# glycerol dehydratase large subunit (MSMEG_1547) in Mycolicibacterium smegmatis

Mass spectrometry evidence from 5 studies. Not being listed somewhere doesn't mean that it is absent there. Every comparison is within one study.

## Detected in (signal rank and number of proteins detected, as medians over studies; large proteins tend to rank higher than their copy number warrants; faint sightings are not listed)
cultured cells  no. 840 of 3600 (5 studies, 110 to 1900)

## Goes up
Mycolicibacterium smegmatis wild-type cells grown to mid-log phase in 7H9 medium | riboflavin supplementation vs none | 1.8-fold (n=3)

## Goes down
Mycolicibacterium smegmatis MC2 155 cultures grown in 7H9 medium | heat shock 45 °C for 3 h vs 37 °C, wild type | 11-fold (n=3)